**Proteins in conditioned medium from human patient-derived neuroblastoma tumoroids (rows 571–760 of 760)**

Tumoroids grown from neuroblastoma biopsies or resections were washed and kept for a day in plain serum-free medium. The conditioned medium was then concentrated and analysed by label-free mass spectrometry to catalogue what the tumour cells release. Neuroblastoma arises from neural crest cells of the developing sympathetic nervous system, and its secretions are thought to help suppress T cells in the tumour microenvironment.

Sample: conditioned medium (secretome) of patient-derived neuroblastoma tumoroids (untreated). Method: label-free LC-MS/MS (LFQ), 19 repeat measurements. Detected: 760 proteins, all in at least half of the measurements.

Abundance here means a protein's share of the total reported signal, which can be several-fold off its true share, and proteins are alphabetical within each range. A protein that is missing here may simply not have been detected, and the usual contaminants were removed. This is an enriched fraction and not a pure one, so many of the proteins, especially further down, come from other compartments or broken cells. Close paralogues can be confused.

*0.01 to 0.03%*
ACOT7 (Cytosolic acyl coenzyme A thioester hydrolase): known location: cytoplasm and cytosol; ADSL (Adenylosuccinate lyase); ADSS2 (Adenylosuccinate synthetase isozyme 2): known location: cytoplasm and mitochondrion; AEBP1 (Adipocyte enhancer-binding protein 1): known location: secreted and cytoplasm; AHNAK (Neuroblast differentiation-associated protein AHNAK): known location: nucleus; AIFM1 (Apoptosis-inducing factor 1, mitochondrial): known location: mitochondrion and cytoplasm; AK1 (Adenylate kinase isoenzyme 1): known location: cytoplasm; AK2 (Adenylate kinase 2, mitochondrial): known location: mitochondrion; AP1B1 (AP-1 complex subunit beta-1): known location: Golgi and cytoplasmic vesicle; AP2B1 (AP-2 complex subunit beta): known location: cell membrane and membrane; APLP2 (Amyloid beta precursor like protein 2): known location: cell membrane and nucleus; ARHGAP1 (Rho GTPase-activating protein 1): known location: cytoplasm; ARPC1A (Actin related protein 2/3 complex subunit 1A); ATP5F1B (ATP synthase F(1) complex subunit beta, mitochondrial): known location: mitochondrion; ATP6V1F (V-type proton ATPase subunit F): known location: cytoplasmic vesicle and secretory vesicle; B4DI57 (cDNA FLJ54111, highly similar to Serotransferrin); B4GAT1 (Beta-1,4-glucuronyltransferase 1): known location: Golgi; BCLAF1 (Bcl-2-associated transcription factor 1): known location: cytoplasm and nucleus; CASP3 (Caspase-3): known location: cytoplasm.
CBR1 (Carbonyl reductase [NADPH] 1): known location: cytoplasm; CBX5 (Chromobox protein homolog 5): known location: nucleus and chromosome; CHORDC1 (Cysteine and histidine-rich domain-containing protein 1); CLSTN3 (Calsyntenin-3): known location: postsynaptic cell membrane and endoplasmic reticulum; COPS3 (COP9 signalosome complex subunit 3): known location: cytoplasm and nucleus; COPS4 (COP9 signalosome complex subunit 4): known location: cytoplasm and nucleus; COPZ1 (Coatomer subunit zeta-1): known location: cytoplasm and Golgi; CYRIB (CYFIP-related Rac1 interactor B): known location: membrane and mitochondrion; CZIB (CXXC motif containing zinc binding protein); DCTN2 (Dynactin subunit 2): known location: cytoplasm and cytoskeleton; DCTPP1 (dCTP pyrophosphatase 1): known location: mitochondrion and nucleus; DDC (Aromatic-L-amino-acid decarboxylase); DENR (Density-regulated protein): known location: cytoplasm; DNAJB11 (DnaJ homolog subfamily B member 11): known location: endoplasmic reticulum; DNAJC9 (DnaJ homolog subfamily C member 9): known location: nucleus and cytoplasm; DPP3 (Dipeptidyl peptidase 3): known location: cytoplasm and cytosol; DTD1 (D-aminoacyl-tRNA deacylase 1): known location: nucleus and cytoplasm; EIF1 (Eukaryotic translation initiation factor 1): known location: cytoplasm; EIF1AX/EIF1AY (Eukaryotic translation initiation factor 1A, X-chromosomal): known location: cytoplasm.
EIF3A (Eukaryotic translation initiation factor 3 subunit A): known location: cytoplasm; EIF3B (Eukaryotic translation initiation factor 3 subunit B): known location: cytoplasm and stress granule; EIF3F (Eukaryotic translation initiation factor 3 subunit F): known location: cytoplasm; EIF3H (Eukaryotic translation initiation factor 3 subunit H): known location: cytoplasm; EIF3L (Eukaryotic translation initiation factor 3 subunit L): known location: cytoplasm; EIF4A1 (Eukaryotic initiation factor 4A-I): known location: cytoplasm and perinuclear region; EIF4G1 (Eukaryotic translation initiation factor 4 gamma 1): known location: cytoplasm and nucleus; EIF4H (Eukaryotic translation initiation factor 4H): known location: cytoplasm and perinuclear region; ENAH (Protein enabled homolog): known location: cytoplasm and cytoskeleton; EPRS1 (Bifunctional glutamate/proline--tRNA ligase): known location: cytoplasm and cytosol; ESD (S-formylglutathione hydrolase): known location: cytoplasm and cytoplasmic vesicle; ETF1 (Eukaryotic peptide chain release factor subunit 1): known location: cytoplasm; FERMT2 (Fermitin family homolog 2): known location: cytoplasm and cell cortex; FHL1 (Four and a half LIM domains protein 1): known location: cytoplasm and nucleus; FKBP2 (Peptidyl-prolyl cis-trans isomerase FKBP2): known location: endoplasmic reticulum; GANAB (Neutral alpha-glucosidase AB): known location: endoplasmic reticulum and Golgi; GOT1 (Aspartate aminotransferase, cytoplasmic): known location: cytoplasm; GRB2 (Growth factor receptor-bound protein 2): known location: nucleus and cytoplasm; GSR (Glutathione reductase, mitochondrial): known location: mitochondrion and cytoplasm.
GSS (Glutathione synthetase); H1-0 (Histone H1.0): known location: nucleus and chromosome; HDAC2 (Histone deacetylase 2): known location: nucleus and cytoplasm; HNRNPF (Heterogeneous nuclear ribonucleoprotein F): known location: nucleus and nucleoplasm; HNRNPH3 (Heterogeneous nuclear ribonucleoprotein H3): known location: nucleus; HNRNPR (Heterogeneous nuclear ribonucleoprotein R): known location: nucleus and microsome; HSPA13 (Heat shock 70 kDa protein 13): known location: microsome and endoplasmic reticulum; HSPA9 (Stress-70 protein, mitochondrial): known location: mitochondrion and nucleus; IGFBP4 (Insulin-like growth factor-binding protein 4): known location: secreted; IPO9 (Importin-9): known location: cytoplasm and nucleus; IQGAP1 (Ras GTPase-activating-like protein IQGAP1): known location: cell membrane and nucleus; ISOC1 (Isochorismatase domain-containing protein 1); KIF5B (Kinesin-1 heavy chain): known location: cytoplasm and cytoskeleton; KTN1 (Kinectin): known location: endoplasmic reticulum; LAMB1 (Laminin subunit beta-1): known location: secreted and extracellular space; LAMC1 (Laminin subunit gamma-1): known location: secreted and extracellular space; LASP1 (LIM and SH3 domain protein 1): known location: cytoplasm and cell cortex; LSM5 (U6 snRNA-associated Sm-like protein LSm5): known location: nucleus; MACROH2A1 (Core histone macro-H2A.1): known location: nucleus and chromosome.
MCTS1 (Malignant T-cell-amplified sequence 1): known location: cytoplasm; MRPL12 (Large ribosomal subunit protein bL12m): known location: mitochondrion; NAP1L4 (Nucleosome assembly protein 1-like 4): known location: nucleus and cytoplasm; NAPA (Alpha-soluble NSF attachment protein): known location: cell membrane; NARS1 (Asparagine--tRNA ligase, cytoplasmic): known location: cytoplasm; NAXE (NAD(P)H-hydrate epimerase): known location: mitochondrion and secreted; NELL1 (Protein kinase C-binding protein NELL1): known location: cytoplasm and nucleus; NES (Nestin); NIF3L1 (NIF3-like protein 1): known location: cytoplasm and nucleus; NRCAM (Neuronal cell adhesion molecule): known location: cell membrane and cell projection; NUMA1; OLFM1 (Noelin): known location: secreted and synapse; PCBP2 (Poly(rC) binding protein 2); PGM2 (Phosphopentomutase): known location: cytoplasm and cytosol; PHPT1 (14 kDa phosphohistidine phosphatase): known location: cytoplasm; PPP1R7 (Protein phosphatase 1 regulatory subunit 7): known location: nucleus; PPP3CA (Protein phosphatase 3 catalytic subunit alpha): known location: cytoplasm and cell membrane; PPP4R2 (Serine/threonine-protein phosphatase 4 regulatory subunit 2): known location: cytoplasm and cytoskeleton; PRPS1 (Ribose-phosphate pyrophosphokinase 1).
PSMD6 (26S proteasome non-ATPase regulatory subunit 6); PSMD7 (26S proteasome non-ATPase regulatory subunit 7); PUF60 (Poly(U)-binding-splicing factor PUF60): known location: nucleus; QDPR (Dihydropteridine reductase); QPRT (Nicotinate-nucleotide pyrophosphorylase [carboxylating]); RAD23A (UV excision repair protein RAD23 homolog A): known location: nucleus; RNH1 (Ribonuclease inhibitor): known location: cytoplasm and nucleus; RPL11 (Large ribosomal subunit protein uL5): known location: nucleus and nucleolus; RPL13A (Large ribosomal subunit protein uL13): known location: cytoplasm; RPL14 (Large ribosomal subunit protein eL14); RPL35 (Large ribosomal subunit protein uL29): known location: cytoplasm; RPS18 (Small ribosomal subunit protein uS13): known location: cytoplasm; RPS19 (Small ribosomal subunit protein eS19): known location: cytoplasm and nucleus; RPS5 (Small ribosomal subunit protein uS7): known location: cytoplasm and nucleus; RPS9 (Small ribosomal subunit protein uS4): known location: cytoplasm and nucleus; RSU1 (Ras suppressor protein 1); RUVBL1 (RuvB-like 1): known location: nucleus and nucleoplasm; RUVBL2 (RuvB-like 2): known location: nucleus and nucleoplasm; SEC13 (Protein SEC13 homolog): known location: cytoplasmic vesicle and copii-coated vesicle membrane.
SF3A3 (Splicing factor 3A subunit 3): known location: nucleus; SF3B1 (Splicing factor 3B subunit 1): known location: nucleus; SFRP1 (Secreted frizzled-related protein 1): known location: secreted; SH3BGRL (Adapter SH3BGRL): known location: cytoplasm and cytosol; SMS (Spermine synthase); SORD (Sorbitol dehydrogenase): known location: mitochondrion and cell projection; SSRP1 (FACT complex subunit SSRP1): known location: nucleus and nucleolus; SUPT16H (FACT complex subunit SPT16): known location: nucleus and chromosome; THUMPD1 (THUMP domain-containing protein 1); TIPRL (TIP41-like protein): known location: cytoplasm; TLN1 (Talin-1): known location: cell projection and ruffle membrane; TNC (Tenascin): known location: secreted and extracellular space; TPD52 (Tumor protein D52); TPM1; TWF2 (Twinfilin-2): known location: cytoplasm and cytoskeleton; UBAP2L (Ubiquitin-associated protein 2-like): known location: nucleus and chromosome; UCHL3 (Ubiquitin carboxyl-terminal hydrolase isozyme L3): known location: cytoplasm; VPS35 (Vacuolar protein sorting-associated protein 35): known location: cytoplasm and membrane; WDR1 (WD repeat-containing protein 1): known location: cytoplasm and cytoskeleton.
WDR77 (Methylosome protein WDR77): known location: nucleus and cytoplasm.

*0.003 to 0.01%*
AARS1 (Alanine--tRNA ligase, cytoplasmic): known location: cytoplasm and nucleus; CAB39 (Calcium-binding protein 39): known location: cytoplasm; CMPK1 (UMP-CMP kinase): known location: nucleus and cytoplasm; COCH (Cochlin): known location: secreted and extracellular space; COPB1 (Coatomer subunit beta): known location: cytoplasm and Golgi; COPE (Coatomer subunit epsilon): known location: cytoplasm and Golgi; CTSB (Cathepsin B): known location: lysosome and melanosome; DARS1 (Aspartate--tRNA ligase, cytoplasmic): known location: cytoplasm and cytosol; DCTN1 (Dynactin subunit 1): known location: cytoplasm and cytoskeleton; DDX17 (Probable ATP-dependent RNA helicase DDX17): known location: nucleus and nucleolus; DDX42 (ATP-dependent RNA helicase DDX42): known location: cytoplasm and nucleus; DDX6 (Probable ATP-dependent RNA helicase DDX6): known location: cytoplasm and p-body; DHX9 (ATP-dependent RNA helicase A): known location: nucleus and nucleoplasm; EFTUD2 (116 kDa U5 small nuclear ribonucleoprotein component): known location: nucleus; EIF2S1 (Eukaryotic translation initiation factor 2 subunit 1): known location: cytoplasm and stress granule.
EIF3E (Eukaryotic translation initiation factor 3 subunit E): known location: cytoplasm and nucleus; G6PD (Glucose-6-phosphate 1-dehydrogenase): known location: cytoplasm and cytosol; GALNT2 (Polypeptide N-acetylgalactosaminyltransferase 2): known location: Golgi and secreted; GART (Trifunctional purine biosynthetic protein adenosine-3); GOT2 (Aspartate aminotransferase, mitochondrial): known location: mitochondrion and cell membrane; GSPT1 (Eukaryotic peptide chain release factor GTP-binding subunit ERF3A); HK1 (Hexokinase-1): known location: mitochondrion and cytoplasm; HYOU1 (Hypoxia up-regulated protein 1): known location: endoplasmic reticulum; IARS1 (Isoleucine--tRNA ligase, cytoplasmic): known location: cytoplasm and cytosol; LAMA4 (Laminin subunit alpha-4); MCM6 (DNA replication licensing factor MCM6): known location: nucleus and chromosome; NEFM (Neurofilament medium polypeptide): known location: cytoplasm and cytoskeleton; NELL2 (Protein kinase C-binding protein NELL2): known location: secreted; NLN (Neurolysin, mitochondrial): known location: mitochondrion and cytoplasm; NMT1 (Glycylpeptide N-tetradecanoyltransferase 1): known location: cytoplasm and cytosol.
NOLC1 (Nucleolar and coiled-body phosphoprotein 1): known location: nucleus and nucleolus; PEA15 (Astrocytic phosphoprotein PEA-15): known location: cytoplasm; PFAS (Phosphoribosylformylglycinamidine synthase): known location: cytoplasm; PRPF19 (Pre-mRNA-processing factor 19): known location: nucleus and nucleoplasm; PRPF8 (Pre-mRNA-processing-splicing factor 8): known location: nucleus; PSMD11 (26S proteasome non-ATPase regulatory subunit 11): known location: nucleus and cytoplasm; PSMD3 (26S proteasome non-ATPase regulatory subunit 3); PYGB (Glycogen phosphorylase, brain form); RTRAF (RNA transcription, translation and transport factor protein): known location: nucleus and cytoplasm; SARS1 (Serine--tRNA ligase, cytoplasmic): known location: cytoplasm and nucleus; SDF4 (45 kDa calcium-binding protein): known location: Golgi and cytoplasm; SEC23A (Protein transport protein Sec23A): known location: cytoplasmic vesicle and copii-coated vesicle membrane; SEPHS1 (Selenide, water dikinase 1): known location: cell membrane and nucleus; SND1 (Staphylococcal nuclease domain-containing protein 1): known location: cytoplasm and nucleus; SNRNP200 (U5 small nuclear ribonucleoprotein 200 kDa helicase): known location: nucleus.
TP53I3 (Quinone oxidoreductase PIG3); TPR (Nucleoprotein TPR): known location: nucleus and nuclear pore complex; USP5 (Ubiquitin carboxyl-terminal hydrolase 5): known location: cytoplasm and stress granule; WDR12 (Ribosome biogenesis protein WDR12): known location: nucleus and nucleolus; XPO1 (Exportin-1): known location: cytoplasm and nucleus.

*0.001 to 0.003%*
FLNB (Filamin-B): known location: cytoplasm and cell cortex; HUWE1 (E3 ubiquitin-protein ligase HUWE1): known location: cytoplasm and nucleus; PXDN (Peroxidasin homolog): known location: secreted and extracellular space; THBS2 (Thrombospondin-2).

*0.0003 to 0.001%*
FN1 (Fibronectin); PLEC (Plectin).